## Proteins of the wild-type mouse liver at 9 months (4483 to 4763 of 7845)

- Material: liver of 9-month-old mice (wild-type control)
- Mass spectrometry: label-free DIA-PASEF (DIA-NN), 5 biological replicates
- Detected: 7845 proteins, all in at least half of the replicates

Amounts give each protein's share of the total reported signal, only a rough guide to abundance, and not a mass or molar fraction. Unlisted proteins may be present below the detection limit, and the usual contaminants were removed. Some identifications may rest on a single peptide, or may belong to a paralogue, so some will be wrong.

- Skap2 [Q3UND0]; 10 ppm
- Nub1 [P54729]; 10 ppm
- Snapin [Q9Z266]; 10 ppm
- Bloc1s4 [Q8VED2]; 9.9 ppm
- Il2rb [P16297]; 9.9 ppm
- Ighv14-2 [A0A075B5R7]; 9.9 ppm
- Mto1 [Q923Z3]; 9.9 ppm
- Eml1 [Q05BC3]; 9.9 ppm
- Arhgef6 [Q8K4I3]; 9.9 ppm
- Keap1 [Q9Z2X8]; 9.9 ppm
- Comtd1 [Q8BIG7]; 9.9 ppm
- Syk [P48025]; 9.9 ppm
- Hdac2 [P70288]; 9.9 ppm
- Fadd [Q61160]; 9.9 ppm
- Rab24 [P35290]; 9.9 ppm
- Btbd9 [Q8C726]; 9.9 ppm
- Mapre3 [Q6PER3]; 9.8 ppm
- Igkv6-23 [A0A140T8N5]; 9.8 ppm
- P4ha1 [Q60715]; 9.8 ppm
- Lsg1 [Q3UM18]; 9.8 ppm
- Nucks1 [Q80XU3]; 9.8 ppm
- Atg9a [Q68FE2]; 9.8 ppm
- Pex13 [Q9D0K1]; 9.8 ppm
- Ppcdc [Q8BZB2]; 9.8 ppm
- Postn [Q62009]; 9.8 ppm
- Mrpl34 [Q99N91]; 9.8 ppm
- Add2 [Q9QYB8]; 9.8 ppm
- Igkv6-17 [P01633]; 9.8 ppm
- Mocs2 [Q9Z224]; 9.8 ppm
- Cln5 [Q3UMW8]; 9.8 ppm
- Trmt2a [Q8BNV1]; 9.7 ppm
- Art3 [Q8R2G4]; 9.7 ppm
- Pnpla6 [Q3TRM4]; 9.7 ppm
- Pln [P61014]; 9.7 ppm
- Dlgap4 [B1AZP2]; 9.7 ppm
- Hfe [P70387]; 9.7 ppm
- Csnk1g3 [Q8C4X2]; 9.7 ppm
- Ccnk [O88874]; 9.7 ppm
- Cdk13 [Q69ZA1]; 9.7 ppm
- Serpinb6b [O08804]; 9.7 ppm
- Ndrg3 [Q9QYF9]; 9.7 ppm
- Alas2 [P08680]; 9.7 ppm
- Gimap8 [Q75N62]; 9.7 ppm
- Ccm2 [Q8K2Y9]; 9.7 ppm
- Saraf [Q8R3Q0]; 9.7 ppm
- Ggt1 [Q60928]; 9.7 ppm
- Ifit1 [Q64282]; 9.7 ppm
- Creld1 [Q91XD7]; 9.6 ppm
- Hectd4 [E9Q2E4]; 9.6 ppm
- Cyp26a1 [O55127]; 9.6 ppm
- Sun1 [Q9D666]; 9.6 ppm
- Cbx5 [Q61686]; 9.6 ppm
- Snx17 [Q8BVL3]; 9.6 ppm
- Ripk3 [Q9QZL0]; 9.6 ppm
- Purb [O35295]; 9.6 ppm
- Cln8 [Q9QUK3]; 9.6 ppm
- Homer1 [Q9Z2Y3]; 9.6 ppm
- Rwdd4 [Q9CPR1]; 9.6 ppm
- Was [P70315]; 9.6 ppm
- Vps8 [Q0P5W1]; 9.6 ppm
- Csrp2 [P97314]; 9.6 ppm
- Igkv8-24 [A0A140T8P5]; 9.6 ppm
- Chchd6 [Q91VN4]; 9.5 ppm
- Wdr77 [Q99J09]; 9.5 ppm
- Mrpl57 [Q9CQF8]; 9.5 ppm
- Lrrc57 [Q9D1G5]; 9.5 ppm
- Rtf1 [A2AQ19]; 9.5 ppm
- Arl8a [Q8VEH3]; 9.5 ppm
- Fam210b [Q9D8B6]; 9.5 ppm
- Chd2 [E9PZM4]; 9.5 ppm
- Gabarapl2 [P60521]; 9.5 ppm
- Dpt [Q9QZZ6]; 9.5 ppm
- Trappc4 [Q9ES56]; 9.5 ppm
- Mcpt3 [P21843]; 9.5 ppm
- Smim8 [Q9CQQ0]; 9.5 ppm
- Pnkd [Q69ZP3]; 9.5 ppm
- Ppp3r1 [Q63810]; 9.5 ppm
- Cpb1 [B2RS76]; 9.5 ppm
- Adar [Q99MU3]; 9.5 ppm
- Myorg [Q69ZQ1]; 9.4 ppm
- Rcc1l [Q9CYF5]; 9.4 ppm
- Mtres1 [Q9CQF4]; 9.4 ppm
- Ifit3 [Q64345]; 9.4 ppm
- Sh3bp1 [P55194]; 9.4 ppm
- Exosc4 [Q921I9]; 9.4 ppm
- Nol11 [Q8BJW5]; 9.4 ppm
- Mphosph10 [Q810V0]; 9.4 ppm
- Cwc22 [Q8C5N3]; 9.4 ppm
- Hypk [Q9CR41]; 9.4 ppm
- Men1 [O88559]; 9.4 ppm
- Dlg3 [P70175]; 9.4 ppm
- Syf2 [Q9D198]; 9.4 ppm
- Ppp1r11 [Q8K1L5]; 9.4 ppm
- Ctif [Q6PEE2]; 9.4 ppm
- Wwc1 [Q5SXA9]; 9.4 ppm
- Kpna2 [P52293]; 9.4 ppm
- Tasor [Q69ZR9]; 9.4 ppm
- Ppig [A2AR02]; 9.3 ppm
- Nup88 [Q8CEC0]; 9.3 ppm
- Ccdc43 [Q9CR29]; 9.3 ppm
- Carnmt1 [Q80UY1]; 9.3 ppm
- RtcA [Q9D7H3]; 9.3 ppm
- Vps39 [Q8R5L3]; 9.3 ppm
- Coq8b [Q566J8]; 9.3 ppm
- Ppil2 [Q9D787]; 9.3 ppm
- Galc [P54818]; 9.3 ppm
- IntS13 [Q8QZV7]; 9.3 ppm
- Pde3a [Q9Z0X4]; 9.3 ppm
- Csf1r [P09581]; 9.3 ppm
- Nrbp1 [Q99J45]; 9.3 ppm
- Nup43 [P59235]; 9.3 ppm
- Exosc7 [Q9D0M0]; 9.2 ppm
- Reep3 [Q99KK1]; 9.2 ppm
- Gdap2 [Q9DBL2]; 9.2 ppm
- Herc1 [E9PZP8]; 9.2 ppm
- Psrc1 [Q9D0P7]; 9.2 ppm
- Retreg2 [Q6NS82]; 9.2 ppm
- Plcl2 [Q8K394]; 9.2 ppm
- Sema4g [Q9WUH7]; 9.2 ppm
- Pcnt [P48725]; 9.2 ppm
- Igkv12-44 [A0A140T8M2]; 9.2 ppm
- Nmrk1 [Q91W63]; 9.2 ppm
- Pdp1 [Q3UV70]; 9.2 ppm
- Rps6kb1 [Q8BSK8]; 9.2 ppm
- Pkp4 [Q68FH0]; 9.2 ppm
- Tubgcp3 [P58854]; 9.2 ppm
- Bclaf3 [A2AG58]; 9.2 ppm
- Lias [Q99M04]; 9.2 ppm
- Mrpl10 [Q3TBW2]; 9.1 ppm
- Dnase2 [P56542]; 9.1 ppm
- Nras [P08556]; 9.1 ppm
- Kdm3b [Q6ZPY7]; 9.1 ppm
- Ppt2 [O35448]; 9.1 ppm
- Ints4 [Q8CIM8]; 9.1 ppm
- Nup37 [Q9CWU9]; 9.1 ppm
- Slain2 [Q8CI08]; 9.1 ppm
- Rpl7l1 [Q9D8M4]; 9.1 ppm
- Rab27a [Q9ERI2]; 9.1 ppm
- Rabgef1 [Q9JM13]; 9.1 ppm
- Sugp1 [Q8CH02]; 9.1 ppm
- Gtf2f1 [Q3THK3]; 9.1 ppm
- Cd22 [P35329]; 9.1 ppm
- Slc9a1 [Q61165]; 9.1 ppm
- Lrg1 [Q91XL1]; 9.1 ppm
- Nr5a1 [P33242]; 9.1 ppm
- Use1 [Q9CQ56]; 9.1 ppm
- Pwp2 [Q8BU03]; 9.1 ppm
- Igfbp4 [P47879]; 9.1 ppm
- Cdin1 [Q3U4G0]; 9.1 ppm
- Becn1 [O88597]; 9.1 ppm
- Nt5dc1 [Q8C5P5]; 9.1 ppm
- Stambp [Q9CQ26]; 9.1 ppm
- Rbm28 [Q8CGC6]; 9 ppm
- Tcn2 [O88968]; 9 ppm
- Helb [Q6NVF4]; 9 ppm
- Eps8 [Q08509]; 9 ppm
- Nt5dc2 [A0A2I3BR81]; 9 ppm
- Sf3b6 [P59708]; 9 ppm
- Leo1 [Q5XJE5]; 9 ppm
- Stat5a [P42230]; 9 ppm
- Zfand1 [Q8BFR6]; 9 ppm
- Pnlip [Q6P8U6]; 9 ppm
- Pip4k2a [O70172]; 9 ppm
- Mad2l1 [Q9Z1B5]; 9 ppm
- Wdr70 [Q3TWF6]; 9 ppm
- Cd74 [P04441]; 9 ppm
- Slc31a1 [Q8K211]; 9 ppm
- Stk10 [O55098]; 9 ppm
- Coq10b [Q3THF9]; 9 ppm
- Nebl [Q9DC07]; 9 ppm
- Srbd1 [Q497V5]; 9 ppm
- Sgcd [P82347]; 8.9 ppm
- Clec2d [Q91V08]; 8.9 ppm
- Lrrc8c [Q8R502]; 8.9 ppm
- Utp20 [Q5XG71]; 8.9 ppm
- Alg3 [Q8K2A8]; 8.9 ppm
- Ttc1 [Q91Z38]; 8.9 ppm
- Pomt1 [Q8R2R1]; 8.9 ppm
- Akap6 [E9Q9K8]; 8.9 ppm
- Pyurf [Q9D1C3]; 8.9 ppm
- Ptprg [Q05909]; 8.9 ppm
- Arih2 [Q9Z1K6]; 8.9 ppm
- Rac2 [Q05144]; 8.9 ppm
- Rnpepl1 [G5E872]; 8.9 ppm
- Itfg1 [Q99KW9]; 8.9 ppm
- Wdr7 [Q920I9]; 8.9 ppm
- Gja1 [P23242]; 8.9 ppm
- Fcn1 [O70165]; 8.9 ppm
- Pdcl [Q9DBX2]; 8.9 ppm
- Capn5 [O08688]; 8.8 ppm
- Rprd2 [Q6NXI6]; 8.8 ppm
- Atp9a [O70228]; 8.8 ppm
- Sec11c [Q9D8V7]; 8.8 ppm
- Abr [Q5SSL4]; 8.8 ppm
- Slc25a32 [Q8BMG8]; 8.8 ppm
- Arid1b [E9Q4N7]; 8.8 ppm
- Tprg1l [Q9DBS2]; 8.8 ppm
- Pls1 [Q3V0K9]; 8.8 ppm
- Ints7 [Q7TQK1]; 8.8 ppm
- Ints6 [Q6PCM2]; 8.8 ppm
- Utp15 [Q8C7V3]; 8.8 ppm
- Smdt1 [Q9DB10]; 8.8 ppm
- Fmr1 [P35922]; 8.8 ppm
- Abcb1a [P21447]; 8.8 ppm
- Fmnl2 [A2APV2]; 8.8 ppm
- A1bg [Q19LI2]; 8.8 ppm
- Themis2 [Q91YX0]; 8.8 ppm
- Urb1 [Q571H0]; 8.8 ppm
- Fen1 [P39749]; 8.7 ppm
- Tp53bp1 [P70399]; 8.7 ppm
- Ptprk [P35822]; 8.7 ppm
- Tbcc [Q8VCN9]; 8.7 ppm
- Dhx37 [Q6NZL1]; 8.7 ppm
- Stag1 [Q9D3E6]; 8.7 ppm
- Fto [Q8BGW1]; 8.7 ppm
- Lrat [Q9JI60]; 8.7 ppm
- Morc3 [F7BJB9]; 8.7 ppm
- Alpl [P09242]; 8.7 ppm
- Alas1 [Q8VC19]; 8.7 ppm
- Nelfb [Q8C4Y3]; 8.7 ppm
- Cdc23 [Q8BGZ4]; 8.7 ppm
- Akap10 [O88845]; 8.7 ppm
- Emc10 [Q3TAS6]; 8.7 ppm
- Slfn5 [Q8CBA2]; 8.7 ppm
- Pi4kb [Q8BKC8]; 8.7 ppm
- Frk [Q922K9]; 8.7 ppm
- Prpf38a [Q4FK66]; 8.6 ppm
- Pom121 [Q8K3Z9]; 8.6 ppm
- Rp2 [Q9EPK2]; 8.6 ppm
- Mad1l1 [Q9WTX8]; 8.6 ppm
- Rbm33 [Q9CXK9]; 8.6 ppm
- Tmem126b [Q9D1R1]; 8.6 ppm
- Ddx41 [Q91VN6]; 8.6 ppm
- Fgr [P14234]; 8.6 ppm
- Thnsl1 [Q8BH55]; 8.6 ppm
- Ergic2 [Q9CR89]; 8.6 ppm
- Stxbp5 [Q8K400]; 8.6 ppm
- Znf622 [Q91VY9]; 8.6 ppm
- Ifrd2 [Q9D8U0]; 8.6 ppm
- Pdlim4 [P70271]; 8.6 ppm
- Hpf1 [Q8CFE2]; 8.6 ppm
- Exosc9 [Q9JHI7]; 8.6 ppm
- Znrf2 [Q71FD5]; 8.6 ppm
- Ano6 [Q6P9J9]; 8.6 ppm
- Esam [Q925F2]; 8.6 ppm
- Ttc7a [Q8BGB2]; 8.6 ppm
- Exoc6b [A6H5Z3]; 8.6 ppm
- Prkcb [P68404]; 8.5 ppm
- Creb1 [Q01147]; 8.5 ppm
- Ythdc2 [B2RR83]; 8.5 ppm
- Lsm1 [Q8VC85]; 8.5 ppm
- Ptrhd1 [D3Z4S3]; 8.5 ppm
- Ahsa2 [Q8N9S3]; 8.5 ppm
- Dapk1 [Q80YE7]; 8.5 ppm
- Fkbp10 [Q61576]; 8.5 ppm
- Ralbp1 [Q62172]; 8.5 ppm
- Mtmr9 [Q9Z2D0]; 8.5 ppm
- Mtmr6 [Q8VE11]; 8.5 ppm
- Gatc [Q8CBY0]; 8.5 ppm
- Tigar [Q8BZA9]; 8.5 ppm
- Msrb3 [Q8BU85]; 8.5 ppm
- Mterf2 [Q8BKY8]; 8.5 ppm
- Ash2l [Q91X20]; 8.5 ppm
- Taok1 [Q5F2E8]; 8.5 ppm
- Wdr75 [Q3U821]; 8.5 ppm
- Trim33 [Q99PP7]; 8.5 ppm
- Sf3b4 [Q8QZY9]; 8.5 ppm
- Pla2g4a [P47713]; 8.4 ppm
- Wdr6 [Q99ME2]; 8.4 ppm
- Rcor1 [Q8CFE3]; 8.4 ppm
- Mta1 [Q8K4B0]; 8.4 ppm
- G3UWD9; 8.4 ppm
- Zbp1 [Q9QY24]; 8.4 ppm
- Pfkfb3 [A2AUP1]; 8.4 ppm
- Tle3 [Q08122]; 8.4 ppm
- Strn4 [P58404]; 8.4 ppm
- Xpo4 [Q9ESJ0]; 8.4 ppm
- Uprt [B1AVZ0]; 8.4 ppm
- Mcam [Q8R2Y2]; 8.4 ppm
- Camsap3 [Q80VC9]; 8.4 ppm
- Acbd6 [Q9D061]; 8.4 ppm